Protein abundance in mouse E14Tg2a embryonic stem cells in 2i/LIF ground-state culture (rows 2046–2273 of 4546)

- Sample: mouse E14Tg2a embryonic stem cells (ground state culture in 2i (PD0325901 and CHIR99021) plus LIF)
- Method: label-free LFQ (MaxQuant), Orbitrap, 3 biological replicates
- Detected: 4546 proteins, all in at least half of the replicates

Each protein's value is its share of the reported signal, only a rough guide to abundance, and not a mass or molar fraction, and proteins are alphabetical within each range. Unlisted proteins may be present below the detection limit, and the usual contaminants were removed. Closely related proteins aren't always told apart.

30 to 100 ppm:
gene	protein_name
Aacs	Acetoacetyl-CoA synthetase
Aak1	AP2-associated protein kinase 1
Abcc4	ATP-binding cassette sub-family C member 4
Acadvl	Very long-chain specific acyl-CoA dehydrogenase, mitochondrial
Add1	Alpha-adducin
Adk	Adenosine kinase
Adpgk	ADP-dependent glucokinase
Ahcyl1	S-adenosylhomocysteine hydrolase-like protein 1
Aip	AH receptor-interacting protein
Alad	Delta-aminolevulinic acid dehydratase
Amdhd2	N-acetylglucosamine-6-phosphate deacetylase
Ankhd1	Ankyrin repeat and KH domain containing 1
Anxa2	Annexin A2
Anxa5	Annexin A5
Ap3m1	AP-3 complex subunit mu-1
Apeh	Acylamino-acid-releasing enzyme
Arf6	ADP-ribosylation factor 6
Arih2	E3 ubiquitin-protein ligase ARIH2
Arl3	ADP-ribosylation factor-like protein 3
Arpp19	cAMP-regulated phosphoprotein 19
Bod1l	Biorientation of chromosomes in cell division protein 1-like 1
Brca1	Breast cancer type 1 susceptibility protein homolog
Bub1	Mitotic checkpoint serine/threonine-protein kinase BUB1
Capns1	Calpain small subunit 1
Carnmt1	Carnosine N-methyltransferase
Cdc16	Cell division cycle protein 16 homolog
Cdc42bpa	Serine/threonine-protein kinase MRCK alpha
Cdc42bpg	Serine/threonine-protein kinase MRCK gamma
Cdca8	Borealin
Cdk2ap1/Cdk2ap2	Cyclin-dependent kinase 2-associated protein 1
Cdk5rap3	CDK5 regulatory subunit-associated protein 3
Chd8	Chromodomain-helicase-DNA-binding protein 8
Chlsn	Cholesin
Chmp1a	Charged multivesicular body protein 1a
Cnot3	CCR4-NOT transcription complex subunit 3
Cnpy3	Protein canopy homolog 3
Coa3	Cytochrome c oxidase assembly factor 3 homolog, mitochondrial
Cops7b	COP9 signalosome complex subunit 7b
Coro7	Coronin-7
Cpne1	Copine-1
Cpox	Oxygen-dependent coproporphyrinogen-III oxidase, mitochondrial
Cpsf7	Cleavage and polyadenylation specificity factor subunit 7
Creld2	Protein disulfide isomerase Creld2
Csnk1d	Casein kinase I isoform delta
Cwc15	Spliceosome-associated protein CWC15 homolog
Cyb5r1	NADH-cytochrome b5 reductase 1
Dbt	Lipoamide acyltransferase component of branched-chain alpha-keto acid dehydrogenase complex, mitochondrial
Ddx41	Probable ATP-dependent RNA helicase DDX41
Dhcr7	7-dehydrocholesterol reductase
Dhrs7b	Dehydrogenase/reductase SDR family member 7B
Dhx38	Pre-mRNA-splicing factor ATP-dependent RNA helicase PRP16
Dmgdh	Dimethylglycine dehydrogenase, mitochondrial
Dnaaf10	Dynein axonemal assembly factor 10
Dock6	Dedicator of cytokinesis protein 6
Dohh	Deoxyhypusine hydroxylase
Dppa2	Developmental pluripotency-associated protein 2
Drap1	Dr1-associated corepressor
Dus3l	tRNA-dihydrouridine(47) synthase [NAD(P)(+)]-like
Dvl2	Segment polarity protein dishevelled homolog DVL-2
Eci1	Enoyl-CoA delta isomerase 1, mitochondrial
Edc3	Enhancer of mRNA-decapping protein 3
Efhd2	EF-hand domain-containing protein D2
Ehd4	EH domain-containing protein 4
Eif1a	Eukaryotic translation initiation factor 1A
Eif4ebp1	Eukaryotic translation initiation factor 4E-binding protein 1
Emc1	ER membrane protein complex subunit 1
Epb41l1	Band 4.1-like protein 1
Ephx2	Bifunctional epoxide hydrolase 2
Ergic1	Endoplasmic reticulum-Golgi intermediate compartment protein 1
Eri1	3'-5' exoribonuclease 1
Erp29	Endoplasmic reticulum resident protein 29
Exosc1	Exosome complex component CSL4
Exosc5	Exosome complex component RRP46
Fabp5	Fatty acid-binding protein 5
Fam114a2	Protein FAM114A2
FAM120A	Constitutive coactivator of PPAR-gamma-like protein 1
Fkbp2	Peptidyl-prolyl cis-trans isomerase FKBP2
Gapvd1	GTPase-activating protein and VPS9 domain-containing protein 1
Gcdh	Glutaryl-CoA dehydrogenase, mitochondrial
Glb1	Beta-galactosidase
Gnai3	Guanine nucleotide-binding protein G(i) subunit alpha-3
Gnl3l	Guanine nucleotide-binding protein-like 3-like protein
Grb7	Growth factor receptor-bound protein 7
Grsf1	G-rich sequence factor 1
Gstp2	Glutathione S-transferase P 2
Guk1	Guanylate kinase
H1-0	Histone H1.0
Helz	Probable helicase with zinc finger domain
Hmgb3	High mobility group protein B3
Ilkap	Integrin-linked kinase-associated serine/threonine phosphatase 2C
Ints4	Integrator complex subunit 4
Itpr3	Inositol 1,4,5-trisphosphate-gated calcium channel ITPR3
Kat6b	Histone acetyltransferase KAT6B
Kgd4	Alpha-ketoglutarate dehydrogenase component 4
Kri1	Protein KRI1 homolog
Leo1	RNA polymerase-associated protein LEO1
Letm1	Mitochondrial proton/calcium exchanger protein
Llph	Protein LLP homolog
Lpcat3	Lysophospholipid acyltransferase 5
Lrrc57	Leucine-rich repeat-containing protein 57
LRWD1	Leucine-rich repeat and WD repeat-containing protein 1
Lss	Lanosterol synthase
Lypla2	Acyl-protein thioesterase 2
Map1lc3b	Microtubule-associated protein 1 light chain 3 beta
Mavs	Mitochondrial antiviral-signaling protein
Mccc1	Methylcrotonoyl-CoA carboxylase subunit alpha, mitochondrial
Melk	Maternal embryonic leucine zipper kinase
Mnat1	CDK-activating kinase assembly factor MAT1
Morf4l2	Mortality factor 4-like protein 2
Mre11	Double-strand break repair protein MRE11
Mrpl21	Large ribosomal subunit protein bL21m
Mrpl3	Large ribosomal subunit protein uL3m
Mrpl39	Large ribosomal subunit protein mL39
Mrpl45	Large ribosomal subunit protein mL45
Mrps22	Small ribosomal subunit protein mS22
Mrps23	Small ribosomal subunit protein mS23
Mta3	Metastasis-associated protein MTA3
Mtco1	Cytochrome c oxidase subunit 1
Mtmr7	Phosphatidylinositol-3-phosphate phosphatase MTMR7
Mycbp	c-Myc-binding protein
Naa35	N-alpha-acetyltransferase 35, NatC auxiliary subunit
Nadk2	NAD kinase 2, mitochondrial
Ndufa12	NADH dehydrogenase [ubiquinone] 1 alpha subcomplex subunit 12
Ndufb5	NADH dehydrogenase [ubiquinone] 1 beta subcomplex subunit 5, mitochondrial
Ndufc2	NADH dehydrogenase [ubiquinone] 1 subunit C2
Nemf	Ribosome quality control complex subunit NEMF
Nes	Nestin
Nif3l1	NIF3-like protein 1
Nnt	NAD(P) transhydrogenase, mitochondrial
Nsa2	Ribosome biogenesis protein NSA2 homolog
Nucb1	Nucleobindin-1
Nup58	Nucleoporin p58/p45
Oard1	ADP-ribose glycohydrolase OARD1
Oas1a	2'-5'-oligoadenylate synthase 1A
Pak4	Serine/threonine-protein kinase PAK 4
Parg	Poly(ADP-ribose) glycohydrolase
Pc	Pyruvate carboxylase, mitochondrial
Pcid2	PCI domain-containing protein 2
Pdcl3	Phosducin-like protein 3
Pgm1	Phosphoglucomutase-1
Pgrmc2	Membrane-associated progesterone receptor component 2
Phax	Phosphorylated adapter RNA export protein
Pitpna	Phosphatidylinositol transfer protein alpha isoform
Plekhf2	Pleckstrin homology domain-containing family F member 2
Pmm1	Phosphomannomutase 1
Pmvk	Phosphomevalonate kinase
Pola2	DNA polymerase alpha subunit B
Ppil4	Peptidyl-prolyl cis-trans isomerase-like 4
Prc1	Protein regulator of cytokinesis 1
Prdx5	Peroxiredoxin-5, mitochondrial
Prkci	Protein kinase C iota type
Prmt3	Protein arginine N-methyltransferase 3
Prpf38b	Pre-mRNA-splicing factor 38B
Prrc2a	Protein PRRC2A
Psmd9	26S proteasome non-ATPase regulatory subunit 9
Psme3ip1	PSME3-interacting protein
Psrc1	Proline/serine-rich coiled-coil protein 1
Ptpa	Serine/threonine-protein phosphatase 2A activator
Pycard	Apoptosis-associated speck-like protein containing a CARD
Qrich1	Transcriptional regulator QRICH1
Rab11fip5	Rab11 family-interacting protein 5
Rab1b	Ras-related protein Rab-1B
Rabep2	Rab GTPase-binding effector protein 2
Rad51	DNA repair protein RAD51 homolog 1
Rai14	Ankycorbin
Rexo4	RNA exonuclease 4
Rheb	GTP-binding protein Rheb
Rnaseh2c	Ribonuclease H2 subunit C
Rpf1	Ribosome production factor 1
Rpp25	Ribonuclease P protein subunit p25
Rrp15	RRP15-like protein
Rtn3	Reticulon-3
Safb2	Scaffold attachment factor B2
Sap130	Histone deacetylase complex subunit SAP130
Scamp3	Secretory carrier-associated membrane protein 3
Scp2	Sterol carrier protein 2
Sdf2l1	Stromal cell-derived factor 2-like protein 1
Sec11a	Signal peptidase complex catalytic subunit SEC11A
Serpinb1a	Leukocyte elastase inhibitor A
Setx	Probable helicase senataxin
Sf3b4	Splicing factor 3B subunit 4
Sh3gl2	Endophilin-A1
Slc7a5	Large neutral amino acids transporter small subunit 1
Snap23	Synaptosomal-associated protein 23
Snx12	Sorting nexin-12
Stk38	Serine/threonine-protein kinase 38
Syne2	Nesprin-2
Tamm41	Phosphatidate cytidylyltransferase, mitochondrial
Tarbp1	tRNA (guanosine(18)-2'-O)-methyltransferase TARBP1
Tarbp2	RISC-loading complex subunit TARBP2
Terf1	Telomeric repeat-binding factor 1
Tet1	Methylcytosine dioxygenase TET1
Tfeb	Transcription factor EB
Thada	tRNA (32-2'-O)-methyltransferase regulator THADA
Thoc5	THO complex subunit 5 homolog
Timm8a1	Mitochondrial import inner membrane translocase subunit Tim8 A
Tma16	Translation machinery-associated protein 16
Tmco1	Calcium load-activated calcium channel
Tmed7	Transmembrane emp24 domain-containing protein 7
Tmx2	Thioredoxin-related transmembrane protein 2
Triml2	Tripartite motif family-like 2
Trmt2a	tRNA (uracil-5-)-methyltransferase homolog A
Trmt61a	tRNA (adenine(58)-N(1))-methyltransferase catalytic subunit TRMT61A
Ttc27	Tetratricopeptide repeat protein 27
Ttk	Dual specificity protein kinase TTK
Tubb6	Tubulin beta-6 chain
Tut4	Terminal uridylyltransferase 4
Txndc9	Thioredoxin domain-containing protein 9
Ubr2	E3 ubiquitin-protein ligase UBR2
Uck2	Uridine-cytidine kinase 2
Ufc1	Ubiquitin-fold modifier-conjugating enzyme 1
Uqcrh	Cytochrome b-c1 complex subunit 6, mitochondrial
Uqcrq	Cytochrome b-c1 complex subunit 8
Usp15	Ubiquitin carboxyl-terminal hydrolase 15
Usp24	Ubiquitin carboxyl-terminal hydrolase 24
Utp11	Probable U3 small nucleolar RNA-associated protein 11
Utp3	Something about silencing protein 10
Vta1	Vacuolar protein sorting-associated protein VTA1 homolog
Washc2	WASH complex subunit 2
Washc5	WASH complex subunit 5
Wbp2	WW domain-binding protein 2
Wdr33	pre-mRNA 3' end processing protein WDR33
Xpo4	Exportin-4
Ylpm1	YLP motif-containing protein 1
Yy1	Transcriptional repressor protein YY1
Zc3h11a	Zinc finger CCCH domain-containing protein 11A
Zcchc8	Zinc finger CCHC domain-containing protein 8
Zwilch	Protein zwilch homolog